Gallus gallus cRac1B, small monomeric GTPase

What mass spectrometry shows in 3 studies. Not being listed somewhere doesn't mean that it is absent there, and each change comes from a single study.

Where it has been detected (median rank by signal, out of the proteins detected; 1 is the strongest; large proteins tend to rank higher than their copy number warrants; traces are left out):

chondrogenic micromass culture — no. 230 of 5900 (1 study)
midbrain — no. 720 of 5800 (1 study)

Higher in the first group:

day 15 vs day 1 of chondrogenic culture, in chondrogenic micromass cultures from chicken embryonic limb bud chondroprogenitor cells: 2.2x (n=3)
day 6 vs day 1 of chondrogenic culture, in chondrogenic micromass cultures from chicken embryonic limb bud chondroprogenitor cells: 1.7x (n=3)

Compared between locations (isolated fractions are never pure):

migrasomes (collagen) vs cell body, in Gallus gallus embryo cells: 2.4x higher (n=3)